Title: Mus musculus Sdf4 – 45 kDa calcium-binding protein

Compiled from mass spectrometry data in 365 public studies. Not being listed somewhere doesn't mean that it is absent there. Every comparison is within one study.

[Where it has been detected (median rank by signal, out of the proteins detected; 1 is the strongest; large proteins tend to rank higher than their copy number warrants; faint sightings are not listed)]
orthotopic ovarian tumor — #140 of 930 (1 study)
colon epithelium (Mus musculus with Citrobacter rodentium) — #440 of 6300 (1 study)
cerebrospinal fluid — #290 of 1100 (7 studies, 200 to 620)
colon epithelial cells — #790 of 5800 (4 studies, 700 to 970)
mast cells — #970 of 6600 (1 study)
liver sinusoidal endothelial cells — #1000 of 6500 (1 study)
round spermatids — #1100 of 6100 (2 studies, 920 to 1300)
urine — #530 of 1300 (2 studies, 360 to 690)
T cells — #1300 of 7400 (1 study)
Th2 cells — #1300 of 7200 (2 studies, 1000 to 1600)
lung fibroblasts — #1300 of 7100 (1 study)
intestinal crypts — #1000 of 4100 (1 study)
Purkinje cells — #830 of 2600 (1 study)
spermatocytes — #1300 of 7000 (1 study)
large intestine — #1400 of 7300 (1 study)
NSC-34 cells — #1400 of 6300 (1 study)
fibroblasts — #1600 of 7900 (1 study)
cultured microglia — #1600 of 7000 (1 study)
tear fluid — #680 of 1300 (2 studies, 600 to 770)
prostate — #1100 of 3100 (2 studies, 700 to 1500)
pancreatic islets — #1600 of 5900 (5 studies, 630 to 2000)
skin fibroblasts — #1500 of 5400 (1 study)
microglia — #1600 of 6100 (8 studies, middle half 1100 to 2000)
tendon — #1200 of 3000 (2 studies, 320 to 2000)
proximal colon — #1700 of 5900 (1 study)
distal colon — #1800 of 6000 (1 study)
hematopoietic progenitor cells — #1900 of 6600 (1 study)
cytotoxic T cells — #1900 of 6600 (5 studies, 1800 to 2300)
activated splenocytes — #1700 of 5000 (1 study)
spinal cord neural stem cells — #1700 of 5400 (1 study)
testis — #1700 of 5200 (9 studies, middle half 1400 to 1900)
intestinal epithelial cells — #2100 of 7300 (1 study)
B cells — #2200 of 7500 (1 study)
dorsal root ganglion — #2200 of 7900 (3 studies, 1600 to 2400)
Th17 cells — #1700 of 4600 (2 studies, 1600 to 1900)
calvarial osteoblasts — #1800 of 4800 (1 study)
small intestine — #2000 of 6000 (2 studies, 1200 to 2700)
lymph node T cells — #2100 of 7000 (1 study)
ML-1 cells — #2100 of 7000 (1 study)
3T3-L1 adipocytes — #1400 of 3000 (1 study)
pancreatic beta cells — #1400 of 2700 (2 studies, 560 to 2200)
MIN6 cells — #2000 of 5600 (2 studies, 1500 to 2500)
ileum — #2100 of 6100 (1 study)
renal proximal tubule cells — #1200 of 2000 (1 study)
podocytes — #2000 of 5500 (2 studies, 2000 to 2100)
tenocytes — #2200 of 6200 (1 study)
hepatoma cells — #2600 of 8600 (1 study)
blood plasma — #1400 of 2400 (1 study)
E0771 cells — #2200 of 6000 (1 study)
intestine — #2500 of 7600 (3 studies, 2400 to 2500)
embryo head — #2500 of 7400 (1 study)
reprogrammed hepatocytes — #1800 of 3800 (1 study)
Paneth cells (Mus musculus with Salmonella enterica) — #1900 of 4600 (1 study)
Neuro-2a cells — #2500 of 7200 (2 studies, 1500 to 3400)
MutuDC cells — #2400 of 6400 (1 study)
forebrain excitatory neurons — #2000 of 4700 (1 study)
embryonic fibroblasts — #2400 of 6400 (17 studies, middle half 1800 to 3200)
glomeruli — #3000 of 9700 (1 study)
activated T cells — #1500 of 2300 (1 study)
sublingual gland — #1900 of 3900 (1 study)
mini-oocytes — #2400 of 6000 (1 study)
astrocytes — #2600 of 6800 (2 studies, 1300 to 3900)
forebrain — #2800 of 7600 (1 study)
pancreatic cancer cells — #2700 of 7100 (1 study)
pericytes — #2300 of 5000 (1 study)
hepatocytes — #2600 of 6600 (3 studies, 770 to 2800)
sperm — #2100 of 4200 (3 studies, 1400 to 2600)
NIH-3T3 cells — #2400 of 5500 (4 studies, 2300 to 4100)
colon — #2500 of 6100 (6 studies, 1600 to 3400)
Paneth cells — #2200 of 4600 (1 study)
peritoneal macrophages — #2700 of 6800 (1 study)
Hoxb8 progenitor cells — #2300 of 4800 (1 study)
full-grown oocytes — #2100 of 4200 (1 study)
γδT17 cells — #2600 of 6100 (1 study)
glomerulus — #2600 of 6300 (3 studies, 1800 to 2700)
diaphragm — #2600 of 6100 (1 study)
femur — #2200 of 3700 (2 studies, 160 to 4200)
cortical neurons (Mus musculus with West Nile virus) — #2500 of 4800 (1 study)
Ba/F3 cells — #2500 of 4900 (1 study)
bEnd.3 cells — #2700 of 5600 (1 study)
blastocyst — #2500 of 5100 (2 studies, 2000 to 3100)
natural killer cells — #2400 of 4600 (2 studies, 1800 to 3000)
B16 cells — #2700 of 5600 (1 study)
CD8+ T cells — #3000 of 6700 (11 studies, middle half 2000 to 3500)
bone marrow-derived macrophages — #2900 of 6300 (6 studies, 1800 to 3100)
ovary — #3100 of 6900 (2 studies, 2700 to 3500)
macrophages — #2700 of 5500 (2 studies, 2600 to 2800)
epididymal white adipose tissue — #2600 of 4800 (3 studies, 2500 to 3200)
spinal cord stem cell cultures — #2600 of 4900 (1 study)
alveolar type 2 cells — #2300 of 3700 (1 study)
liver endothelial cells — #2400 of 4100 (1 study)
cultured hippocampal neurons — #2500 of 4400 (1 study)
thalamus — #3600 of 8800 (1 study)
cortico-hippocampal neurons — #2400 of 3800 (1 study)
liver — #2900 of 5700 (36 studies, middle half 2200 to 3700)
granulosa cells — #2200 of 3200 (1 study)
cortical GFP-negative cells — #2500 of 3900 (2 studies, 2100 to 2900)
aorta — #2700 of 4800 (1 study)
iKras PDAC cells — #2800 of 5100 (1 study)
hippocampal CA pyramidal cell layer — #2400 of 3800 (1 study)
BV-2 cells — #3300 of 7100 (2 studies, 3100 to 3500)
NCU10K cells — #2400 of 3600 (1 study)
mIMCD-3 cells — #2800 of 5100 (2 studies, 2500 to 3100)
pluripotent stem cells — #3300 of 7000 (1 study)
glomerular endothelial cells — #2500 of 4000 (1 study)
spermatogonia — #3400 of 7300 (1 study)
inhibitory forebrain neurons — #2500 of 3800 (1 study)
dentate gyrus granule cell layer — #2500 of 3700 (1 study)
cecum — #2700 of 4200 (1 study)
brain — #3500 of 7400 (13 studies, middle half 2900 to 4400)
pancreatic cancer organoids — #3000 of 5100 (1 study)
cortical astrocytes — #3400 of 6500 (1 study)
brain endothelial cells — #2900 of 4900 (2 studies, 2900 to 3000)
gonadal adipose tissue — #3400 of 6400 (1 study)
intestinal organoids — #3100 of 5300 (2 studies, 2400 to 3800)
spleen — #3700 of 7500 (5 studies, 2900 to 5600)
embryonic stem cells — #3200 of 5700 (15 studies, middle half 2200 to 3500)
stomach — #3700 of 7700 (3 studies, 3100 to 4600)
right atrium — #3100 of 5500 (1 study)
gastric epithelial cells — #2900 of 4400 (1 study)
blood progenitor cells — #3900 of 8300 (1 study)
cerebral cortex — #3600 of 6900 (4 studies, 2800 to 4900)
Hepa 1-6 cells — #3800 of 7800 (1 study)
small intestine epithelium — #3100 of 4900 (1 study)
subcutaneous white adipose tissue — #3700 of 7100 (2 studies, 3300 to 4000)
kidney glomerulus — #4200 of 8800 (1 study)
spinal cord macrophages — #4100 of 8400 (1 study)
cortical neurons — #3600 of 6500 (4 studies, 3200 to 3800)
cortex — #3700 of 6700 (1 study)
N9 microglia — #3600 of 6300 (1 study)
peritoneal mast cells — #3100 of 4700 (1 study)
left atrium — #3300 of 5500 (1 study)
somites — #3900 of 7500 (1 study)
neuroblastoma tumor — #4100 of 8200 (2 studies, 2900 to 5400)
heart left ventricle — #3200 of 5000 (1 study)
prefrontal cortex — #3600 of 6200 (1 study)
skeletal muscle — #4000 of 7500 (2 studies, 3600 to 4300)
posterior presomitic mesoderm — #4000 of 7400 (1 study)
brown adipose tissue — #3500 of 5600 (2 studies, 3300 to 3700)
heart — #3200 of 4800 (5 studies, 1900 to 4200)
immortalized bone marrow-derived macrophages — #3200 of 4900 (1 study)
anterior presomitic mesoderm — #4100 of 7500 (1 study)
kidney — #4000 of 7100 (8 studies, middle half 3400 to 4600)
MH22a cells — #3800 of 6300 (1 study)
RAW264.7 cells — #3500 of 5300 (3 studies, 1000 to 3700)
splenic red pulp macrophages — #3900 of 6400 (1 study)
CD4+ T cells — #4100 of 7100 (4 studies, 2600 to 4600)
paw skin — #4000 of 6900 (2 studies, 3500 to 4600)
cerebellum — #4000 of 6500 (4 studies, 2000 to 4600)
pancreas — #4500 of 7900 (1 study)
hippocampus — #4200 of 6800 (7 studies, 3100 to 4500)
bone marrow inflammatory monocytes — #4100 of 6700 (1 study)
retina — #4500 of 7700 (1 study)
sciatic nerve — #4300 of 7100 (2 studies, 3800 to 4800)
cardiac outflow tract — #4100 of 6200 (1 study)
C2C12 cells — #4400 of 7200 (1 study)
lung tumor — #3900 of 5500 (1 study)
IMG microglial cells — #4600 of 7700 (2 studies, 4200 to 5100)
neural stem cells — #4300 of 6500 (2 studies, 2700 to 5900)
lung — #4500 of 7000 (7 studies, 3400 to 5500)
striatum — #5000 of 8300 (2 studies, 4500 to 5400)
kidney tubules — #4400 of 6600 (1 study)
hypothalamus — #4700 of 7100 (2 studies, 4600 to 4700)
forearm bone — #4400 of 6400 (1 study)
hippocampal neurons — #5400 of 8000 (1 study)
primary neurons — #6200 of 9200 (1 study)

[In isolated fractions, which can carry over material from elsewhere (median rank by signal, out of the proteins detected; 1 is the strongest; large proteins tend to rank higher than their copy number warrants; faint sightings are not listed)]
prostate organoids, culture medium — #26 of 310 (1 study)
8661 pancreatic cancer cells, culture medium — #86 of 2600 (1 study)
9091 pancreatic cancer cells, culture medium — #98 of 2700 (1 study)
prostate dorsolateral lobe, extracellular matrix — #110 of 1200 (1 study)
reprogrammed hepatocytes, culture medium — #140 of 1700 (1 study)
embryonic fibroblasts, culture medium — #180 of 2200 (2 studies, 98 to 250)
keratinocytes, culture medium — #70 of 330 (1 study)
MC38 cells, culture medium — #180 of 1800 (1 study)
pancreatic cancer cells, culture medium — #260 of 2800 (1 study)
Melan-a cells, culture medium — #140 of 850 (1 study)
Tm1 cells, culture medium — #180 of 940 (1 study)
brain endothelial cells, culture medium — #320 of 2000 (1 study)
astrocytes, culture medium — #490 of 3400 (1 study)
dermal fibroblasts, culture medium — #280 of 1100 (2 studies, 57 to 510)
cancer-associated fibroblasts, culture medium — #650 of 3400 (1 study)
bone marrow, membranes — #1100 of 8900 (1 study)
SCLC cells, extracellular vesicles — #600 of 2300 (1 study)
primary myoblasts, cytoplasm — #1100 of 3800 (1 study)
hippocampus, synaptosomes — #2000 of 8100 (1 study)
cerebral cortex, synaptosomes — #2400 of 8100 (1 study)
brain microvessels, microvascular fragments — #2500 of 9100 (1 study)

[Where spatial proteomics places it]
endoplasmic reticulum and golgi apparatus — E14TG2a cells

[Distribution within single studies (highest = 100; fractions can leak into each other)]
right atrium 100, left atrium 73, left ventricle 33, right ventricle 25
microglia 100, cultured microglia 65, BV-2 cells 12
small intestine 100, large intestine 96, liver 45, kidney 43, down to bone marrow 15
dorsal root ganglion 100, paw skin 49, dorsal spinal cord 34, sciatic nerve 14
fractions of 4T1 cells: motile vesicles 100, 2800 g pellet 56, blebbisomes 23, large extracellular vesicles 16, down to small extracellular vesicles 12

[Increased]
low-quality vs standard-quality feeder layer, medium at 6 h [conditioned medium of lethally irradiated mouse 3T3-J2 fibroblast feeder cells]: 3.5x (n=3)
low-quality vs standard-quality feeder layer, medium at 16 h [conditioned medium of lethally irradiated mouse 3T3-J2 fibroblast feeder cells]: 1.6x (n=3)
TLR9 ligand added vs none, in wild-type B cells stimulated with anti-IgM and anti-CD40 [splenic CD23+ B cells from mice, purified and stimulated in vitro]: 1.4x (n=4)
anti-IgM (40 h) vs naive [B cells purified from lymph nodes of adult C57BL/6 mice]: 1.7x (n=3)
anti-IgM + anti-CD40 (40 h) vs naive [B cells purified from lymph nodes of adult C57BL/6 mice]: 2x (n=3)
anti-IgM + anti-CD40 + IL-4 (40 h) vs naive [B cells purified from lymph nodes of adult C57BL/6 mice]: 3.5x (n=3)
AICAR (0.5 mM, 6 h) vs untreated [conditioned serum-free medium of differentiated C2C12 myotubes]: 1.5x (n=5)
insulin (10 nM, 6 h) vs untreated [conditioned serum-free medium of differentiated C2C12 myotubes]: 1.8x (n=5)
CD3/CD28 activation for 48 h vs non-stimulated, empty vector [primary CD4+ T cells from mice transduced with an empty vector]: 1.6x (n=4)
CD3/CD28 stimulation for 48 h vs not stimulated, Foxk1 knockout [CD8+ T cells from wild-type mice]: 2.9x (n=4)
A30P alpha-synuclein transgenic vs wild type, at 18 months of age [cerebrospinal fluid of mice]: 1.7x (n=6)
lysolecithin lesion at 7 dpi vs no injection [corpus callosum of mice]: 2x (n=4)
lysolecithin lesion at 14 dpi vs no injection [corpus callosum of mice]: 1.8x (n=5)
CYLD-deficient vs wild-type, day 3 of reprogramming [mouse embryonic fibroblasts and early iPSC colonies during reprogramming with Yamanaka factors]: 2.3x (n=3)
Dmxl1 and Dmxl2 double knockout vs control sgRNA [conditioned Opti-MEM medium (secretome) of doxycycline-induced Cas9 mouse embryonic fibroblasts]: 4x (n=5)
serum/LIF steady state vs 2iL ground state [mouse E14Tg2a embryonic stem cells]: 1.9x (n=3)
epiblast-like stem cells (72 h) vs 2iL ground state [mouse E14Tg2a embryonic stem cells]: 1.9x (n=3)
2iL to serum/LIF for 1 day vs 2iL [mouse E14Tg2a embryonic stem cells]: 2.1x (n=3)
2iL to serum/LIF for 3 days vs 2iL [mouse E14Tg2a embryonic stem cells]: 1.8x (n=3)
Elp3 knockout vs control, both DMSO [mouse EPP2 pancreatic cancer cells with doxycycline-induced Cas9]: 1.6x (n=5)
heterozygous Chchd10 mutant knock-in vs wild type [heart tissue of mice]: 1.6x (n=4)
liver-specific Uox knockout vs control [kidney of mice with hepatocyte-specific Uox deletion and control mice]: 1.6x (n=6)
DEN-induced tumor vs saline-treated liver [mitochondria isolated from liver of adult C3H/HeJ mice]: 1.8x (n=8)
hepatocyte-specific HyD-LIR-Venus expression (Alb-Cre) vs HyD-LIR flox/flox control without Cre [livers of 5-week-old HyD-LIR flox/flox mice]: 2.5x
hepatocyte Tsc1 knockout with RagA GTP vs wild type [livers of adult female mice after 24 h fasting]: 1.9x (n=4)
polypharmacy vs untreated control [liver of aged male C57BL/6J mice]: 2x (n=8)
hepatocyte-specific Atg7 knockout vs control [cytoplasmic fraction of livers from 3-month-old C57BL/6 mice]: 3x
32 °C vs 37 °C, both in 350 mOsm/l medium [quiescent primary lung fibroblasts from mice, grown to confluence in culture]: 1.3x (n=2)
IL-4 vs untreated [cultured primary mouse mast cells]: 2x (n=4)
IgE and IL-4 vs untreated [cultured primary mouse mast cells]: 2x (n=4)
day 21 vs day 7 of osteogenic differentiation [matrix vesicles isolated from extracellular matrix of MC3T3-E1 mouse osteoblast cultures]: 2.3x (n=3)
APP NL-G-F knock-in vs wild type, 12 months old [CD11b-positive microglia isolated from cerebrum of mice]: 2.2x (n=3)
zygotene vs leptotene spermatocytes [sorted male germ cells from mouse testis]: 1.7x (n=3)
smooth muscle-specific LRP1 knockout vs wild type [superior mesenteric artery of 14-week-old mice]: quantified only in LRP1 knockout (n=4)

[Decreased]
50 uM H2O2 for 6 h vs untreated [mouse 661W photoreceptor-derived cells]: 1.3x (n=3)
50 uM H2O2 for 12 h vs untreated [mouse 661W photoreceptor-derived cells]: 1.7x (n=3)
trametinib plus nintedanib (3 days) vs untreated [secreted proteins in concentrated culture supernatant of mouse 9091 pancreatic cancer cells]: 3.8x (n=3)
trametinib plus nintedanib (7 days) vs untreated [secreted proteins in concentrated culture supernatant of mouse 9091 pancreatic cancer cells]: 3.3x (n=3)
Eif4a1 knockout vs wild type [splenic B cells from Cd23-cre mice activated for 24 h on CD40L-expressing feeder cells with IL-4]: quantified only in Control (n=3)
obese vs lean mice, ultracentrifugation-isolated AdEVs [adipocyte-derived extracellular vesicles from epididymal white adipose tissue of male C57BL/6J mice, isolated by ultracentrifugation]: 1.6x (n=4)
obese vs lean mice, SEC-isolated AdEVs [adipocyte-derived extracellular vesicles from epididymal white adipose tissue of male C57BL/6J mice, isolated by size-exclusion chromatography]: 2.3x (n=4)
MYCi361 vs untreated, both activated [primary B cells from mouse lymph nodes]: 6x (n=3)
LPS and IL-4 (24 h) vs naive [CD19+ B cells sorted from lymph nodes of adult C57BL/6 mice]: 3.2x (n=3)
quizartinib (1.5 h) vs untreated [mouse Ba/F3 cells expressing FLT3-ITD with the insertion in the juxtamembrane domain]: 2.2x (n=4)
quizartinib (24 h) vs untreated [mouse Ba/F3 cells expressing FLT3-ITD with the insertion in the juxtamembrane domain]: quantified only in JMD untreated (n=4)
quizartinib (24 h) vs untreated [mouse Ba/F3 cells expressing FLT3-ITD with the insertion in the tyrosine kinase domain]: 3.6x (n=4)
3 months vs 1 month old, wild type [crude synaptic vesicle fraction from brains of mice]: 2.1x (n=3)
PD184352 (2 uM) vs no inhibitor, both GP33-stimulated for 24 h [CD8 T cells sorted from lymph nodes of P14 TCR-transgenic mice after in vitro peptide stimulation]: 1.7x (n=3)
DSS colitis day 10 vs healthy [decellularized extracellular matrix of colon from mice]: 2.1x (n=5)
Usp30 knockout vs wild type, IL-2 maintained [in vitro activated cytotoxic T lymphocytes from mouse, maintained in IL-2]: 1.5x (n=4)
Usp30 knockout vs wild type, both restimulated with anti-CD3 for 4.5 h [in vitro activated cytotoxic T lymphocytes from mouse, maintained in IL-2]: 1.6x (n=4)
Usp30 knockout vs wild type, both restimulated with anti-CD3 for 4.5 h plus cycloheximide [in vitro activated cytotoxic T lymphocytes from mouse, maintained in IL-2]: 1.9x (n=4)
200 nM halofuginone (5 h) vs untreated, in eIF2α S/S cells [mouse embryonic fibroblasts with wild-type eIF2α (S/S)]: 1.5x (n=2)
Clpp knockout vs control, both with non-targeting siRNA [immortalized mouse embryonic fibroblasts]: quantified only in control (n=3)
Lonp1 siRNA knockdown (48 h) vs non-targeting siRNA [immortalized mouse embryonic fibroblasts]: quantified only in control (n=3)
Clpp knockout plus Lonp1 knockdown vs control [immortalized mouse embryonic fibroblasts]: quantified only in control (n=3)
72 h of epiblast-like cell induction vs untreated [mouse embryonic stem cells (E14TG2a) differentiated towards epiblast-like cells]: 1.8x (n=4)
cyclopiazonic acid (36 h) vs untreated [cranial motor neurons induced from mouse embryonic stem cells]: 1.6x (n=2)
72 h vs 0 h [mouse embryonic stem cell-derived gastruloids]: 1.7x (n=3)
6-AN/Cys@ZIF-8 (24 h) vs untreated [mouse Hepa1-6 hepatoma cells]: 2.5x (n=4)
Lrrc58 siRNA A vs scramble siRNA [primary hepatocytes isolated from mouse liver, cultured]: 1.3x (n=5)
day 4 neutrophils vs day 0 progenitors, control cells [neutrophils differentiated from mouse Hoxb8 cells for 4 days vs mouse Hoxb8 cell-derived progenitors, before differentiation]: 1.9x (n=3)
Pam3CSK4 priming then transfected Kdo2-lipid A vs untreated [immortalized bone-marrow-derived macrophages from mice]: 2.2x (n=3)
Pam3CSK4 priming then transfected lipid IVa vs untreated [immortalized bone-marrow-derived macrophages from mice]: 3x (n=3)
450 mOsm/l medium vs 350 mOsm/l control, both at 37 °C [quiescent primary lung fibroblasts from mice, grown to confluence in culture]: 2x (n=2)
Neisseria OMVs (50 µg/mL, 24 h) vs PBS [mouse macrophages in culture]: 3.1x (n=3)
LPS (100 ng/ml, 24 h) vs untrained [macrophages differentiated in culture from mouse Hoxb8 progenitors with M-CSF]: 2.8x (n=4)
poly(I:C) (10 µg/ml, 24 h) vs untrained [macrophages differentiated in culture from mouse Hoxb8 progenitors with M-CSF]: 3.9x (n=4)
low arginine vs normal arginine medium, both with DMSO [mouse MBEC4 brain microvascular endothelial cells]: 2x (n=3)
low arginine vs normal arginine medium, both with GCN2iB [mouse MBEC4 brain microvascular endothelial cells]: 1.8x (n=3)
bafilomycin A1 vs mock [MutuDC dendritic cell line from mouse]: 2.6x (n=3)
cycloheximide vs control [mouse NIH/3T3 fibroblasts]: quantified only in Control (n=4)
postnatal day 15 vs day 10 [oocytes isolated from mouse ovaries]: 2x (n=6)
BB94 vs DMSO [conditioned medium of cultured pancreatic cancer cells derived from KPCP mouse tumors]: 1.5x (n=3)
siRNA knockdown vs negative control siRNA [cultured NG2-positive pericytes from mouse skin]: 1.7x (n=3)
24 h 2D culture of primary hepatocytes vs whole liver [primary hepatocytes isolated from liver of adult male C57BL/6NTac mice and 2D-cultured vs liver of adult male C57BL/6NTac mice]: 3.6x (n=8)
Psmb7 knockout vs ROSA control knockout, both stimulated with LPS [RAW264.7-Dox-Cas9 mouse macrophage cells with Cas9 induced by doxycycline]: 1.6x (n=3)
Stat3 S727 mutant vs wild type [in vitro differentiated Th17 T cells from mouse]: 4.1x (n=4)

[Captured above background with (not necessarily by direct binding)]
CD5-OST pull-down vs wild-type control pull-down, not stimulated [Strep-Tactin pull-downs from short-term expanded primary CD4+ T cells of mice]: 3.8x (n=3)
ATG7(2) pull-down vs empty vector pull-down [anti-FLAG pull-downs from Atg7 knockout mouse embryonic fibroblasts]: 3.5x (n=3)
EU-labelled vs no-EU control, 2 h of NANOG degradation [EU-RNA click-chemistry pull-downs from mouse embryonic stem cells]: quantified only in EU 2 h (n=3)
EU-labelled vs no-EU control, 6 h of NANOG degradation [EU-RNA click-chemistry pull-downs from mouse embryonic stem cells]: quantified only in EU 6 h (n=3)
LysoTag (L+) lysosome IP vs control (L-) IP [lysosome immunoprecipitates from liver of adult mice]: 43x (n=3)

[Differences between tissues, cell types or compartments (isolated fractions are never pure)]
MoVes vs small EVs [extracellular vesicles from mouse 4T1 breast cancer cells]: 8.9x higher (n=3)
MoVes vs large EVs [extracellular vesicles from mouse 4T1 breast cancer cells]: 5.6x higher (n=3)
dorsal spinal cord vs dorsal root ganglia [Mus musculus]: 2.8x lower (n=6)
left atrium vs left ventricle [heart tissue of mice]: 2.1x higher (n=3)
right atrium vs right ventricle [heart tissue of mice]: 3.7x higher (n=3)

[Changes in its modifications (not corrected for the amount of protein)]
S93 phosphorylation (Q61112): TNF vs untreated, both insulin-stimulated [mouse 3T3-L1 adipocytes differentiated in culture]: 1.9x higher (n=4)
S93 phosphorylation (Q61112): antimycin A vs untreated, both insulin-stimulated [mouse 3T3-L1 adipocytes differentiated in culture]: 1.9x higher (n=4)
S93 phosphorylation (Q61112): 32 °C vs 37 °C, both in 350 mOsm/l medium [quiescent primary lung fibroblasts from mice, grown to confluence in culture]: 1.8x higher (n=2)
T192 phosphorylation (Q61112): CIDD-0150612 vs vehicle, both on a high-fat diet with insulin challenge [liver of mice]: 1.9x higher (n=9)
T192 phosphorylation (Q61112): 32 °C vs 37 °C, both in 350 mOsm/l medium [quiescent primary lung fibroblasts from mice, grown to confluence in culture]: 1.8x higher (n=2)